## pucM (5-hydroxyisourate hydrolase) in Pseudomonas putida [Q88F14]

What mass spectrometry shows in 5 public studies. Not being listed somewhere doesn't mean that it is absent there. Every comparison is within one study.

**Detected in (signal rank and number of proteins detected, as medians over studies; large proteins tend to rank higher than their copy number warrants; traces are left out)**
- cultured cells [rank 1300 of 2100 (5 studies, 940 to 1800)]

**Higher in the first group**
- isoprenol vs no isoprenol, in Pseudomonas putida KT2440 strain HGL0640 cultured in M9 glucose medium: 1.7-fold (n=3)
- CRISPRi PP_0368+PP_0812+PP_0813+PP_0815 vs control strain, in Pseudomonas putida KT2440 CRISPRi strains engineered for isoprenol production: 1.6-fold (n=3)
- CRISPRi PP_0368+PP_0812+PP_0815+PP_2136 vs control strain, in Pseudomonas putida KT2440 CRISPRi strains engineered for isoprenol production: 1.7-fold (n=3)
- CRISPRi PP_0812+PP_0813+PP_1317 vs control strain, in Pseudomonas putida KT2440 CRISPRi strains engineered for isoprenol production: 1.5-fold (n=3)
- CRISPRi PP_0812+PP_0813+PP_4189 vs control strain, in Pseudomonas putida KT2440 CRISPRi strains engineered for isoprenol production: 1.5-fold (n=3); this study has 2 more such comparisons
- 0.2 mM NaF vs no NaF in crcB deletion, in Pseudomonas putida KT2440 cells in early exponential growth: 1.7-fold (n=3)

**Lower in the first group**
- 0.5 uM PQQ vs DMSO, start-phase culture, in Pseudomonas putida KT2440 cells: 1.9-fold (n=4)
- 50 uM PQQ vs DMSO, start-phase culture, in Pseudomonas putida KT2440 cells: 4.7-fold (n=4)